== Ribosomal protein L10e/L16 domain-containing protein (RPL10), Felis catus ==

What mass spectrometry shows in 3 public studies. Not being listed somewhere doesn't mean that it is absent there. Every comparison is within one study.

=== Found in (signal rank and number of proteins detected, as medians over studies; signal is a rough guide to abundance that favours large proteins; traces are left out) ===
• connective tissue — #540 of 1800 (1 study)
• oocytes — #840 of 3200 (1 study)
• skeletal muscle — #1100 of 2100 (1 study)
• renal cortex — #1200 of 2600 (1 study)
• renal medulla — #1600 of 2400 (1 study)